## NAD(P)H-dependent anabolic L-arginine dehydrogenase DauB (dauB), Pseudomonas aeruginosa

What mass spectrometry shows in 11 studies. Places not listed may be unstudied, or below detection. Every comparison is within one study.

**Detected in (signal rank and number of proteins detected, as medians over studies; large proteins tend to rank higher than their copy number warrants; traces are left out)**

* cultured cells (Pseudomonas aeruginosa with Pseudomonas phage phiKZ) [#1300 of 3300 (1 study)]
* cultured cells [#1200 of 2900 (10 studies, middle half 1100 to 1400)]

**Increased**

* Pseudomonas aeruginosa clinical isolate LESB58 grown in cation-adjusted Mueller-Hinton broth; carbenicillin (4 h) vs untreated 4 h control: 1.5x (n=4)
* Pseudomonas aeruginosa cultured in LB medium to early stationary phase; oxaborole-resistant mutant 10 vs wild type: 1.6x (n=4)

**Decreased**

* Pseudomonas aeruginosa cultured in LB medium to early stationary phase; oxaborole-resistant mutant 7 vs wild type: 1.5x (n=4)

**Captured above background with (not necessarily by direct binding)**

* probe-labelled, biotin-enriched proteins from Pseudomonas aeruginosa PAO1 cells; heme probe IW39 vs DMSO, cells grown in minimal medium: 5.9x (n=4)
* probe-labelled, biotin-enriched proteins from Pseudomonas aeruginosa PAO1 cells; heme probe IW02 vs DMSO: 3.1x (n=4)
* probe-labelled, biotin-enriched proteins from Pseudomonas aeruginosa PAO1 cells; heme probe IW28 vs DMSO: 3.1x (n=4)